**5565050, Coatomer subunit beta, Aedes aegypti**

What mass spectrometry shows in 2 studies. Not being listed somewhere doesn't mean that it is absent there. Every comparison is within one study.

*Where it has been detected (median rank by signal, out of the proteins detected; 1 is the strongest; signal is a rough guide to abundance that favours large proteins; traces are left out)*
  Aag-2 cells  rank 220 of 1400 (1 study)
  Aag-2 cells (Aedes aegypti with Chikungunya virus)  rank 220 of 1300 (1 study)
  testis (Aedes aegypti with Wolbachia pipientis)  rank 950 of 2400 (1 study)

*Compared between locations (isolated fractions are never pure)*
  early embryo vs testis [Aedes aegypti]: quantified only in testis (n=3)